prx27 Peroxidase in Oryza sativa

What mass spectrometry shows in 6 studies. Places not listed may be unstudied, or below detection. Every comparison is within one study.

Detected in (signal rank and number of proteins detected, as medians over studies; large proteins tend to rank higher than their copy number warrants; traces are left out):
  shoot (Oryza sativa with Rhizoctonia solani) | rank 220 of 4300 (1 study)
  shoot | rank 270 of 4300 (1 study)
  leaf | rank 700 of 3700 (4 studies, 220 to 2900)
  leaf (Oryza sativa with Schizotetranychus oryzae) | rank 300 of 510 (1 study)
  seedling | rank 900 of 4200 (1 study)

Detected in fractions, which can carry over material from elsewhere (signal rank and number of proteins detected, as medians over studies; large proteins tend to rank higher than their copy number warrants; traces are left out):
  shoot, extracellular vesicles | rank 120 of 3900 (1 study)
  shoot, extracellular vesicles (Oryza sativa with Rhizoctonia solani) | rank 180 of 3300 (1 study)

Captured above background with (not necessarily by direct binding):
  pull-down from GPX1-overexpressing line vs wild type, in pull-downs from native extracts of 2-week-old rice seedlings: 3.8x (n=3)